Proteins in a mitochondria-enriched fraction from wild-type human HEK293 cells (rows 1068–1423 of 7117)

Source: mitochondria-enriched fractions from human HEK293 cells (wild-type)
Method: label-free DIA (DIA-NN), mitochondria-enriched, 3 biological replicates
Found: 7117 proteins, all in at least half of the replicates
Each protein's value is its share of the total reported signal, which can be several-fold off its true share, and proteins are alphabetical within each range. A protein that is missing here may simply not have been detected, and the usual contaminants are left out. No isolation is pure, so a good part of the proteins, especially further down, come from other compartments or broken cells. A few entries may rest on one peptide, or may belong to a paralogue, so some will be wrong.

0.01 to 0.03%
AARS2 (Alanine--tRNA ligase, mitochondrial); usual location: mitochondrion
ABCD1 (ATP-binding cassette sub-family D member 1); usual location: peroxisome and mitochondrion
ABCE1 (ATP-binding cassette sub-family E member 1); usual location: cytoplasm and mitochondrion
ABHD16A (Phosphatidylserine lipase ABHD16A); usual location: membrane
ACIN1 (Apoptotic chromatin condensation inducer in the nucleus); usual location: nucleus and nucleoplasm
ACLY (ATP-citrate synthase); usual location: cytoplasm and cytosol
ACOT1 (Acyl-coenzyme A thioesterase 1); usual location: cytoplasm and cytosol
ACSF3 (Malonate--CoA ligase ACSF3, mitochondrial); usual location: mitochondrion
ACTR1B (Beta-centractin); usual location: cytoplasm and cytoskeleton
ADCY9 (Adenylate cyclase type 9); usual location: cell membrane
AGRN (Agrin); usual location: secreted and extracellular space
AHCY (Adenosylhomocysteinase); usual location: cytoplasm and melanosome
AKR7A2 (Aflatoxin B1 aldehyde reductase member 2); usual location: mitochondrion and Golgi
ALCAM (CD166 antigen); usual location: cell membrane and cell projection
ALDH1A1 (Aldehyde dehydrogenase 1A1); usual location: cytoplasm and cytosol
ALDH5A1 (Succinate-semialdehyde dehydrogenase, mitochondrial); usual location: mitochondrion
ANO6 (Anoctamin-6); usual location: cell membrane
AP1M1 (AP-1 complex subunit mu-1); usual location: Golgi and cytoplasmic vesicle
AP2M1 (AP-2 complex subunit mu); usual location: cell membrane and membrane
ARF4 (ADP-ribosylation factor 4); usual location: Golgi and membrane
ARL15 (ADP-ribosylation factor-like protein 15)
ASB6 (Ankyrin repeat and SOCS box protein 6); usual location: cytoplasm
ATIC (Bifunctional purine biosynthesis protein ATIC); usual location: cytoplasm and cytosol
ATL2 (Atlastin-2); usual location: endoplasmic reticulum
ATP6AP2 (Renin receptor); usual location: endoplasmic reticulum and lysosome
ATP6V0A2 (V-type proton ATPase 116 kDa subunit a 2); usual location: cell membrane and endosome membrane
BAG6 (Large proline-rich protein BAG6); usual location: cytoplasm and cytosol
BCAM (Basal cell adhesion molecule); usual location: cell membrane
BCL2L1 (Bcl-2-like protein 1); usual location: mitochondrion and cytoplasmic vesicle
BCL2L13 (Bcl-2-like protein 13); usual location: mitochondrion and nucleus
BCS1L (Mitochondrial chaperone BCS1); usual location: mitochondrion
BNIP1 (Vesicle transport protein SEC20); usual location: endoplasmic reticulum and mitochondrion
BTN2A1 (Butyrophilin subfamily 2 member A1); usual location: membrane
BUB3 (Mitotic checkpoint protein BUB3); usual location: nucleus and chromosome
C1GALT1 (Glycoprotein-N-acetylgalactosamine 3-beta-galactosyltransferase 1); usual location: membrane
CACNA2D1 (Voltage-dependent calcium channel subunit alpha-2/delta-1); usual location: membrane and cell membrane
CALU (Calumenin); usual location: endoplasmic reticulum and Golgi
CANT1 (Soluble calcium-activated nucleotidase 1); usual location: endoplasmic reticulum and Golgi
CASK (Peripheral plasma membrane protein CASK); usual location: nucleus and cytoplasm
CCAR1 (Cell division cycle and apoptosis regulator protein 1); usual location: cytoplasm and perinuclear region
CCDC124 (Coiled-coil domain-containing protein 124); usual location: cytoplasm and cytoskeleton
CCT4 (T-complex protein 1 subunit delta); usual location: cytoplasm and melanosome
CCT7 (T-complex protein 1 subunit eta); usual location: cytoplasm
CD320 (CD320 antigen); usual location: cell membrane
CDC5L (Cell division cycle 5-like protein); usual location: nucleus and cytoplasm
CDK2 (Cyclin-dependent kinase 2); usual location: cytoplasm and cytoskeleton
CGGBP1 (CGG triplet repeat-binding protein 1); usual location: nucleus
CHD4 (Chromodomain-helicase-DNA-binding protein 4); usual location: nucleus and cytoplasm
CLGN (Calmegin); usual location: endoplasmic reticulum
CLPTM1 (Putative lipid scramblase CLPTM1); usual location: membrane
CNNM3 (Metal transporter CNNM3); usual location: cell membrane
COA7 (Cytochrome c oxidase assembly factor 7); usual location: mitochondrion
COL4A2 (Collagen alpha-2(IV) chain); usual location: secreted and extracellular space
COPG1 (Coatomer subunit gamma-1); usual location: cytoplasm and Golgi
CORO7 (Coronin-7); usual location: Golgi and cytoplasmic vesicle
COX11 (Cytochrome c oxidase assembly protein COX11, mitochondrial); usual location: mitochondrion
COX6B1 (Cytochrome c oxidase subunit 6B1); usual location: mitochondrion
COX6C (Cytochrome c oxidase subunit 6C); usual location: mitochondrion
CPNE1 (Copine-1); usual location: nucleus and cytoplasm
CPNE3 (Copine-3); usual location: nucleus and cytoplasm
CPSF6 (Cleavage and polyadenylation specificity factor subunit 6); usual location: nucleus and nucleoplasm
CPSF7 (Cleavage and polyadenylation specificity factor subunit 7); usual location: nucleus and cytoplasm
CPVL (Probable serine carboxypeptidase CPVL)
CSE1L (Exportin-2); usual location: cytoplasm and nucleus
CXADR (Coxsackievirus and adenovirus receptor); usual location: cell membrane and basolateral cell membrane
CYB5A (Cytochrome b5); usual location: endoplasmic reticulum and microsome membrane
DBN1 (Drebrin); usual location: cytoplasm and cell projection
DBT (Lipoamide acyltransferase component of branched-chain alpha-keto acid dehydrogenase complex, mitochondrial); usual location: mitochondrion
DDX1 (ATP-dependent RNA helicase DDX1); usual location: nucleus and cytoplasm
DDX27 (Probable ATP-dependent RNA helicase DDX27); usual location: nucleus and nucleolus
DDX42 (ATP-dependent RNA helicase DDX42); usual location: cytoplasm and nucleus
DHRS7B (Dehydrogenase/reductase SDR family member 7B); usual location: endoplasmic reticulum
DHX15 (ATP-dependent RNA helicase DHX15); usual location: nucleus and nucleolus
DLG1 (Disks large homolog 1); usual location: cell membrane and basolateral cell membrane
DNAJA1 (DnaJ homolog subfamily A member 1); usual location: membrane and cytoplasm
DNAJB1 (DnaJ homolog subfamily B member 1); usual location: cytoplasm and nucleus
DNAJC13 (DnaJ homolog subfamily C member 13); usual location: early endosome and early endosome membrane
DNAJC9 (DnaJ homolog subfamily C member 9); usual location: nucleus and cytoplasm
DNASE2 (Deoxyribonuclease-2-alpha); usual location: lysosome
DRAP1 (Dr1-associated corepressor); usual location: nucleus
DSG2 (Desmoglein-2); usual location: cell membrane and cell junction
DUT (Deoxyuridine 5'-triphosphate nucleotidohydrolase, mitochondrial); usual location: nucleus and mitochondrion
EBNA1BP2 (Probable rRNA-processing protein EBP2); usual location: nucleus and nucleolus
ECE1 (Endothelin-converting enzyme 1); usual location: cell membrane
EEA1 (Early endosome antigen 1); usual location: cytoplasm and early endosome membrane
EEF1B2 (Elongation factor 1-beta)
EFR3A (Protein EFR3 homolog A); usual location: cell membrane and cytoplasm
EGFR (Epidermal growth factor receptor); usual location: cell membrane and endoplasmic reticulum
EIF2AK2 (Interferon-induced, double-stranded RNA-activated protein kinase); usual location: cytoplasm and nucleus
EIF3C (Eukaryotic translation initiation factor 3 subunit C); usual location: cytoplasm
EMC8 (ER membrane protein complex subunit 8); usual location: endoplasmic reticulum
ENDOG (Endonuclease G, mitochondrial); usual location: mitochondrion
EPB41 (Protein 4.1); usual location: cytoplasm and cytoskeleton
EPHB4 (Ephrin type-B receptor 4); usual location: cell membrane
ERAL1 (GTPase Era, mitochondrial); usual location: mitochondrion
ERAP1 (Endoplasmic reticulum aminopeptidase 1); usual location: endoplasmic reticulum
EXD2 (Exonuclease 3'-5' domain-containing protein 2); usual location: mitochondrion and nucleus
EXOSC6 (Exosome complex component MTR3); usual location: cytoplasm and nucleus
FAHD2A (Oxaloacetate tautomerase FAHD2A, mitochondrial); usual location: mitochondrion
FAM234A (Protein FAM234A); usual location: membrane
FAS (Tumor necrosis factor receptor superfamily member 6); usual location: cell membrane and membrane raft
FASN (Fatty acid synthase); usual location: cytoplasm and melanosome
FASTKD5 (FAST kinase domain-containing protein 5, mitochondrial); usual location: mitochondrion
FECH (Ferrochelatase, mitochondrial); usual location: mitochondrion
FKRP (Ribitol 5-phosphate transferase FKRP); usual location: Golgi and secreted
FLNB (Filamin-B); usual location: cytoplasm and cell cortex
FNDC3A (Fibronectin type-III domain-containing protein 3A); usual location: Golgi
FOXRED1 (FAD-dependent oxidoreductase domain-containing protein 1); usual location: mitochondrion
FUBP1 (Far upstream element-binding protein 1); usual location: nucleus
FUBP3 (Far upstream element-binding protein 3); usual location: nucleus
FUT8 (Alpha-(1,6)-fucosyltransferase); usual location: Golgi
GAR1 (H/ACA ribonucleoprotein complex subunit 1); usual location: nucleus and nucleolus
GATD3 (Putative glutamine amidotransferase-like class 1 domain-containing protein 3B, mitochondrial)
GDAP1 (Ganglioside-induced differentiation-associated protein 1); usual location: mitochondrion and cytoplasm
GET3 (ATPase GET3); usual location: cytoplasm and endoplasmic reticulum
GGCX (Vitamin K-dependent gamma-carboxylase); usual location: endoplasmic reticulum
GLIPR2 (Golgi-associated plant pathogenesis-related protein 1); usual location: Golgi
GLRX5 (Glutaredoxin-related protein 5, mitochondrial); usual location: mitochondrion
GLT8D1 (Glycosyltransferase 8 domain-containing protein 1); usual location: membrane
GLYR1 (Cytokine-like nuclear factor N-PAC); usual location: nucleus and chromosome
GNPAT (Dihydroxyacetone phosphate acyltransferase); usual location: peroxisome
GOLGA2 (Golgin subfamily A member 2); usual location: Golgi and endoplasmic reticulum
GOLGA5 (Golgin subfamily A member 5); usual location: Golgi
GOLGA7 (Golgin subfamily A member 7); usual location: Golgi
GSTK1 (Glutathione S-transferase kappa 1); usual location: peroxisome
GTF2I (General transcription factor II-I); usual location: cytoplasm and nucleus
GTPBP10 (GTP-binding protein 10); usual location: nucleus and nucleolus
HAGH (Hydroxyacylglutathione hydrolase, mitochondrial); usual location: mitochondrion and cytoplasm
HARS2 (Histidine--tRNA ligase, mitochondrial); usual location: mitochondrion
HDLBP (Vigilin); usual location: cytoplasm and nucleus
HGSNAT (Heparan-alpha-glucosaminide N-acetyltransferase); usual location: lysosome
HINT2 (Adenosine 5'-monophosphoramidase HINT2); usual location: mitochondrion
HMGA1 (High mobility group protein HMG-I/HMG-Y); usual location: nucleus and chromosome
HMGB2 (High mobility group protein B2); usual location: nucleus and chromosome
HMOX1 (Heme oxygenase 1); usual location: endoplasmic reticulum
HNRNPA0 (Heterogeneous nuclear ribonucleoprotein A0); usual location: nucleus
HNRNPUL1 (Heterogeneous nuclear ribonucleoprotein U-like protein 1); usual location: nucleus
HSD17B11 (Estradiol 17-beta-dehydrogenase 11); usual location: endoplasmic reticulum and lipid droplet
HTRA2 (Serine protease HTRA2, mitochondrial); usual location: mitochondrion and endoplasmic reticulum
IBA57 (Iron-sulfur cluster assembly factor IBA57, mitochondrial); usual location: mitochondrion
IGF1R (Insulin-like growth factor 1 receptor); usual location: cell membrane
IGF2BP2 (Insulin-like growth factor 2 mRNA-binding protein 2); usual location: nucleus and cytoplasm
ISOC2 (Isochorismatase domain-containing protein 2); usual location: cytoplasm and nucleus
ITGA1 (Integrin alpha-1); usual location: membrane
ITGA4 (Integrin alpha-4); usual location: membrane
ITGA5 (Integrin alpha-5); usual location: cell membrane and cell junction
ITGAV (Integrin alpha-V); usual location: cell membrane and cell junction
JUP (Junction plakoglobin); usual location: cell junction and adherens junction
KDSR (3-ketodihydrosphingosine reductase); usual location: endoplasmic reticulum
KIAA0319L (Dyslexia-associated protein KIAA0319-like protein); usual location: cytoplasmic granule membrane and Golgi
KIDINS220 (Kinase D-interacting substrate of 220 kDa); usual location: membrane and late endosome
LAMB2 (Laminin subunit beta-2); usual location: secreted and extracellular space
LARS2 (Leucine--tRNA ligase, mitochondrial); usual location: mitochondrion
LEMD2 (LEM domain-containing protein 2); usual location: nucleus and cytoplasm
LEMD3 (Inner nuclear membrane protein Man1); usual location: nucleus
LEO1 (RNA polymerase-associated protein LEO1); usual location: nucleus
LNPEP (Leucyl-cystinyl aminopeptidase); usual location: cell membrane and secreted
LPCAT3 (Lysophospholipid acyltransferase 5); usual location: endoplasmic reticulum
LRRC1 (Leucine-rich repeat-containing protein 1); usual location: cytoplasm and membrane
LRRC8E (Volume-regulated anion channel subunit LRRC8E); usual location: cell membrane and endoplasmic reticulum
LSS (Lanosterol synthase); usual location: endoplasmic reticulum
MACF1 (Microtubule-actin cross-linking factor 1, isoforms 1/2/3/4/5); usual location: cytoplasm and cytoskeleton
MAGT1 (Dolichyl-diphosphooligosaccharide--protein glycosyltransferase subunit MAGT1); usual location: cell membrane and endoplasmic reticulum
MAL2 (Protein MAL2); usual location: cell membrane and apical cell membrane
MBLAC2 (Acyl-coenzyme A thioesterase MBLAC2); usual location: endoplasmic reticulum and cell membrane
MBOAT7 (Membrane-bound acylglycerophosphatidylinositol O-acyltransferase MBOAT7); usual location: endoplasmic reticulum
MCM2 (DNA replication licensing factor MCM2); usual location: nucleus and chromosome
MCM6 (DNA replication licensing factor MCM6); usual location: nucleus and chromosome
MCM7 (DNA replication licensing factor MCM7); usual location: nucleus and chromosome
MFN2 (Mitofusin-2); usual location: mitochondrion
MFSD10 (Major facilitator superfamily domain-containing protein 10); usual location: nucleus and cell membrane
MGAT1 (Alpha-1,3-mannosyl-glycoprotein 2-beta-N-acetylglucosaminyltransferase); usual location: Golgi and cytoplasm
MIA2 (Melanoma inhibitory activity protein 2); usual location: endoplasmic reticulum
MMP14 (Matrix metalloproteinase-14); usual location: cell membrane and melanosome
MPG (DNA-3-methyladenine glycosylase); usual location: cytoplasm and mitochondrion
MPZL1 (Myelin protein zero-like protein 1); usual location: membrane
MRE11 (Double-strand break repair protein MRE11); usual location: nucleus and chromosome
MRPL20 (Large ribosomal subunit protein bL20m); usual location: mitochondrion
MRPL28 (Large ribosomal subunit protein bL28m); usual location: mitochondrion
MRPL34 (Large ribosomal subunit protein bL34m); usual location: mitochondrion
MRPL35 (Large ribosomal subunit protein bL35m); usual location: mitochondrion
MRPL39 (Large ribosomal subunit protein mL39); usual location: mitochondrion
MRPS11 (Small ribosomal subunit protein uS11m); usual location: mitochondrion
MRPS26 (Small ribosomal subunit protein mS26); usual location: mitochondrion
MRPS9 (Small ribosomal subunit protein uS9m); usual location: mitochondrion
MT-ATP8 (ATP synthase F(0) complex subunit 8); usual location: mitochondrion
MTA2 (Metastasis-associated protein MTA2); usual location: nucleus
MTFR1L (Mitochondrial fission regulator 1-like); usual location: mitochondrion
MTHFD1L (Monofunctional C1-tetrahydrofolate synthase, mitochondrial); usual location: mitochondrion
MTX3 (Metaxin-3); usual location: mitochondrion
MYBBP1A (Myb-binding protein 1A); usual location: cytoplasm and nucleus
MYO18A (Unconventional myosin-XVIIIa); usual location: Golgi and cytoplasm
MYO19 (Unconventional myosin-XIX); usual location: mitochondrion and cytoplasm
MYO1G (Unconventional myosin-Ig); usual location: cell membrane and cell projection
NAT14 (Probable N-acetyltransferase 14); usual location: membrane
NDUFA6 (NADH dehydrogenase [ubiquinone] 1 alpha subcomplex subunit 6); usual location: mitochondrion
NDUFAF1 (Complex I intermediate-associated protein 30, mitochondrial); usual location: mitochondrion
NDUFAF7 (Protein arginine methyltransferase NDUFAF7, mitochondrial); usual location: mitochondrion
NDUFB5 (NADH dehydrogenase [ubiquinone] 1 beta subcomplex subunit 5, mitochondrial); usual location: mitochondrion
NFU1 (NFU1 iron-sulfur cluster scaffold homolog, mitochondrial); usual location: mitochondrion and cytoplasm
NLRX1 (NLR family member X1); usual location: mitochondrion
NOLC1 (Nucleolar and coiled-body phosphoprotein 1); usual location: nucleus and nucleolus
NOP56 (Nucleolar protein 56); usual location: nucleus and nucleolus
NPLOC4 (Nuclear protein localization protein 4 homolog); usual location: cytoplasm and cytosol
NSA2 (Ribosome biogenesis protein NSA2 homolog); usual location: nucleus and nucleolus
NSUN4 (5-cytosine rRNA methyltransferase NSUN4); usual location: mitochondrion
NTPCR (Cancer-related nucleoside-triphosphatase)
NUCB1 (Nucleobindin-1); usual location: Golgi and cytoplasm
NUDT8 (Mitochondrial coenzyme A diphosphatase NUDT8); usual location: mitochondrion
NUP160 (Nuclear pore complex protein Nup160); usual location: nucleus and nuclear pore complex
NUP62 (Nuclear pore glycoprotein p62); usual location: nucleus and nuclear pore complex
NUP98 (Nuclear pore complex protein Nup98-Nup96); usual location: nucleus and nuclear pore complex
OGDH (2-oxoglutarate dehydrogenase complex component E1); usual location: mitochondrion and nucleus
ORMDL2 (ORM1-like protein 2); usual location: endoplasmic reticulum
OTUB1 (Ubiquitin thioesterase OTUB1); usual location: cytoplasm
OTULINL (Inactive ubiquitin thioesterase OTULINL); usual location: cytoplasm and endoplasmic reticulum
PBXIP1 (Pre-B-cell leukemia transcription factor-interacting protein 1); usual location: cytoplasm and cytoskeleton
PCNA (Proliferating cell nuclear antigen); usual location: nucleus
PCYOX1L (Prenylcysteine oxidase 1-like); usual location: secreted
PDAP1 (28 kDa heat- and acid-stable phosphoprotein)
PDCD6 (Programmed cell death protein 6); usual location: endoplasmic reticulum and cytoplasmic vesicle
PDE12 (2',5'-phosphodiesterase 12); usual location: mitochondrion
PDIA5 (Protein disulfide-isomerase A5); usual location: endoplasmic reticulum
PEX14 (Peroxisomal membrane protein PEX14); usual location: peroxisome
PFN2 (Profilin-2); usual location: cytoplasm and cytoskeleton
PGD (6-phosphogluconate dehydrogenase, decarboxylating); usual location: cytoplasm
PGS1 (CDP-diacylglycerol--glycerol-3-phosphate 3-phosphatidyltransferase, mitochondrial); usual location: mitochondrion
PHYH (Phytanoyl-CoA dioxygenase, peroxisomal); usual location: peroxisome
PI4K2A (Phosphatidylinositol 4-kinase type 2-alpha); usual location: Golgi and membrane raft
PI4KA (Phosphatidylinositol 4-kinase alpha); usual location: cytoplasm and cell membrane
PIGU (GPI-anchor transamidase component PIGU); usual location: endoplasmic reticulum
PKMYT1 (Membrane-associated tyrosine- and threonine-specific cdc2-inhibitory kinase); usual location: endoplasmic reticulum and Golgi
PLPP3 (Phospholipid phosphatase 3); usual location: cell membrane and basolateral cell membrane
POGLUT2 (Protein O-glucosyltransferase 2); usual location: endoplasmic reticulum
POLG (DNA polymerase subunit gamma-1); usual location: mitochondrion
POLRMT (DNA-directed RNA polymerase, mitochondrial); usual location: mitochondrion
POMGNT1 (Protein O-linked-mannose beta-1,2-N-acetylglucosaminyltransferase 1); usual location: Golgi
POMGNT2 (Protein O-linked-mannose beta-1,4-N-acetylglucosaminyltransferase 2); usual location: endoplasmic reticulum
PPP2CB (Serine/threonine-protein phosphatase 2A catalytic subunit beta isoform); usual location: cytoplasm and nucleus
PPP2R1A (Serine/threonine-protein phosphatase 2A 65 kDa regulatory subunit A alpha isoform); usual location: cytoplasm and nucleus
PRCP (Lysosomal Pro-X carboxypeptidase); usual location: lysosome
PRKAA1 (5'-AMP-activated protein kinase catalytic subunit alpha-1); usual location: cytoplasm and nucleus
PRPF6 (Pre-mRNA-processing factor 6); usual location: nucleus and nucleoplasm
PRPF8 (Pre-mRNA-processing-splicing factor 8); usual location: nucleus
PSPC1 (Paraspeckle component 1); usual location: nucleus and nucleolus
PTCD3 (Small ribosomal subunit protein mS39); usual location: mitochondrion
PYCR1 (Pyrroline-5-carboxylate reductase 1, mitochondrial); usual location: mitochondrion
RAB23 (Ras-related protein Rab-23); usual location: cell membrane and cytoplasm
RAB2B (Ras-related protein Rab-2B); usual location: cell membrane and endoplasmic reticulum
RAB5B (Ras-related protein Rab-5B); usual location: cell membrane and early endosome membrane
RAD21 (Double-strand-break repair protein rad21 homolog); usual location: nucleus and chromosome
RANBP1 (Ran-specific GTPase-activating protein)
RBM10 (RNA-binding protein 10); usual location: nucleus
RBM17 (Splicing factor 45); usual location: nucleus
RBM8A (RNA-binding protein 8A); usual location: nucleus and cytoplasm
RCC1 (Regulator of chromosome condensation); usual location: nucleus and chromosome
RCL1 (RNA 3'-terminal phosphate cyclase-like protein); usual location: nucleus and nucleolus
RFC2 (Replication factor C subunit 2); usual location: nucleus
RFC4 (Replication factor C subunit 4); usual location: nucleus
RHOG (Rho-related GTP-binding protein RhoG); usual location: cell membrane
RMND1 (Required for meiotic nuclear division protein 1 homolog); usual location: mitochondrion
RP2 (Protein XRP2); usual location: cell membrane and cell projection
RPL21 (Large ribosomal subunit protein eL21); usual location: cytoplasm and cytosol
RPL32 (Large ribosomal subunit protein eL32); usual location: cytoplasm
RPL39 (Large ribosomal subunit protein eL39); usual location: cytoplasm
RPS20 (Small ribosomal subunit protein uS10); usual location: cytoplasm
RPS27 (Small ribosomal subunit protein eS27); usual location: cytoplasm and nucleus
RPS27L (Ribosomal protein eS27-like)
RPS4X (Small ribosomal subunit protein eS4, X isoform); usual location: cytoplasm and nucleus
RRAS2 (Ras-related protein R-Ras2); usual location: cell membrane and Golgi
RRP1B (Ribosomal RNA processing protein 1 homolog B); usual location: nucleus and nucleolus
RUVBL1 (RuvB-like 1); usual location: nucleus and nucleoplasm
RUVBL2 (RuvB-like 2); usual location: nucleus and nucleoplasm
S100A11 (Protein S100-A11); usual location: cytoplasm and nucleus
SCCPDH (Saccharopine dehydrogenase-like oxidoreductase)
SCML2 (Sex comb on midleg-like protein 2); usual location: nucleus
SDF4 (45 kDa calcium-binding protein); usual location: Golgi and cytoplasm
SEC11A (Signal peptidase complex catalytic subunit SEC11A); usual location: endoplasmic reticulum
SEL1L (Protein sel-1 homolog 1); usual location: endoplasmic reticulum
SEPTIN7 (Septin-7); usual location: cytoplasm and chromosome
SLC1A4 (Neutral amino acid transporter A); usual location: membrane and melanosome
SLC25A17 (Peroxisomal membrane protein PMP34); usual location: cytoplasm and peroxisome
SLC25A19 (Mitochondrial thiamine pyrophosphate carrier); usual location: mitochondrion
SLC25A20 (Mitochondrial carnitine/acylcarnitine carrier protein); usual location: mitochondrion
SLC29A1 (Equilibrative nucleoside transporter 1); usual location: basolateral cell membrane and apical cell membrane
SLC30A9 (Proton-coupled zinc antiporter SLC30A9, mitochondrial); usual location: mitochondrion and nucleus
SLC44A2 (Choline transporter-like protein 2); usual location: cell membrane and mitochondrion
SLC67A1 (Solute carrier family 67 member A1); usual location: apical cell membrane
SMARCA1 (SWI/SNF-related matrix-associated actin-dependent regulator of chromatin subfamily A member 1); usual location: nucleus and chromosome
SMC3 (Structural maintenance of chromosomes protein 3); usual location: nucleus and chromosome
SMU1 (WD40 repeat-containing protein SMU1); usual location: cytoplasm and nucleus
SNAP29 (Synaptosomal-associated protein 29); usual location: cytoplasm and Golgi
SNRNP200 (U5 small nuclear ribonucleoprotein 200 kDa helicase); usual location: nucleus
SNRNP40 (U5 small nuclear ribonucleoprotein 40 kDa protein); usual location: nucleus
SNTB2 (Beta-2-syntrophin); usual location: membrane and cytoplasmic vesicle
SNX2 (Sorting nexin-2); usual location: early endosome membrane and cell projection
SNX27 (Sorting nexin-27); usual location: early endosome membrane and cytoplasm
SPG7 (Mitochondrial inner membrane m-AAA protease component paraplegin); usual location: mitochondrion
SPRYD4 (SPRY domain-containing protein 4)
SPRYD7 (SPRY domain-containing protein 7)
SQOR (Sulfide:quinone oxidoreductase, mitochondrial); usual location: mitochondrion
SRSF5 (Serine/arginine-rich splicing factor 5); usual location: nucleus
STARD3NL (STARD3 N-terminal-like protein); usual location: late endosome membrane
STIM2 (Stromal interaction molecule 2); usual location: endoplasmic reticulum
STX18 (Syntaxin-18); usual location: endoplasmic reticulum and Golgi
STXBP1 (Syntaxin-binding protein 1); usual location: cytoplasm and cytosol
STXBP3 (Syntaxin-binding protein 3); usual location: cytoplasm and cytosol
SYNJ2BP (Synaptojanin-2-binding protein); usual location: mitochondrion
TALDO1 (Transaldolase); usual location: nucleus and cytoplasm
TAPBP (Tapasin); usual location: endoplasmic reticulum
TARS1 (Threonine--tRNA ligase 1, cytoplasmic); usual location: cytoplasm
TDRKH (Tudor and KH domain-containing protein); usual location: cytoplasm and mitochondrion
TEX264 (Testis-expressed protein 264); usual location: endoplasmic reticulum and cytoplasmic vesicle
TFB1M (Dimethyladenosine transferase 1, mitochondrial); usual location: mitochondrion
THRAP3 (Thyroid hormone receptor-associated protein 3); usual location: nucleus and nucleoplasm
TIMM29 (Mitochondrial import inner membrane translocase subunit Tim29); usual location: mitochondrion
TIMM9 (Mitochondrial import inner membrane translocase subunit Tim9); usual location: mitochondrion
TMEM165 (Putative divalent cation/proton antiporter TMEM165); usual location: Golgi
TMEM245 (Transmembrane protein 245); usual location: membrane
TMEM94 (Transmembrane protein 94); usual location: endoplasmic reticulum
TMEM97 (Sigma intracellular receptor 2); usual location: rough endoplasmic reticulum membrane and nucleus
TMX3 (Protein disulfide-isomerase TMX3); usual location: endoplasmic reticulum
TOP2B (DNA topoisomerase 2-beta); usual location: nucleus and nucleolus
TOR1A (Torsin-1A); usual location: endoplasmic reticulum and nucleus
TP53I11 (Tumor protein p53-inducible protein 11); usual location: membrane
TPBG (Trophoblast glycoprotein); usual location: cell membrane
TPP1 (Tripeptidyl-peptidase 1); usual location: lysosome and melanosome
TPR (Nucleoprotein TPR); usual location: nucleus and nuclear pore complex
TTC17 (Tetratricopeptide repeat protein 17); usual location: cytoplasm and cell membrane
TUBG1 (Tubulin gamma-1 chain); usual location: cytoplasm and cytoskeleton
TYSND1 (Peroxisomal leader peptide-processing protease); usual location: peroxisome
U2SURP (U2 snRNP-associated SURP motif-containing protein); usual location: nucleus
UBA1 (Ubiquitin-like modifier-activating enzyme 1); usual location: cytoplasm and mitochondrion
UBAC2 (Ubiquitin-associated domain-containing protein 2); usual location: endoplasmic reticulum
UBE2D3 (Ubiquitin-conjugating enzyme E2 D3); usual location: cell membrane and endosome membrane
UBE2M (NEDD8-conjugating enzyme Ubc12)
UBE2V1 (Ubiquitin-conjugating enzyme E2 variant 1); usual location: nucleus
UBTF (Nucleolar transcription factor 1); usual location: nucleus and nucleolus
UQCC5 (Ubiquinol-cytochrome c reductase complex assembly factor 5); usual location: mitochondrion
USO1 (General vesicular transport factor p115); usual location: cytoplasm and cytosol
VKORC1 (Vitamin K epoxide reductase complex subunit 1); usual location: endoplasmic reticulum
VMA22 (Vacuolar ATPase assembly protein VMA22); usual location: endosome and lysosome
VPS26A (Vacuolar protein sorting-associated protein 26A); usual location: cytoplasm and endosome membrane
VPS35 (Vacuolar protein sorting-associated protein 35); usual location: cytoplasm and membrane
VPS45 (Vacuolar protein sorting-associated protein 45); usual location: Golgi and endosome membrane
VPS4A (Vacuolar protein sorting-associated protein 4A); usual location: late endosome membrane and midbody
VWA8 (von Willebrand factor A domain-containing protein 8); usual location: mitochondrion and peroxisome
WDR18 (WD repeat-containing protein 18); usual location: nucleus and nucleolus
XRN2 (5'-3' exoribonuclease 2); usual location: nucleus and nucleolus
XXYLT1 (Xyloside xylosyltransferase 1); usual location: endoplasmic reticulum
YES1 (Tyrosine-protein kinase Yes); usual location: cell membrane and cytoplasm
YIPF6 (Protein YIPF6); usual location: Golgi
YLPM1 (YLP motif-containing protein 1); usual location: nucleus
YWHAB (14-3-3 protein beta/alpha); usual location: cytoplasm and melanosome
YWHAQ (14-3-3 protein theta); usual location: cytoplasm
ZNF326 (DBIRD complex subunit ZNF326); usual location: nucleus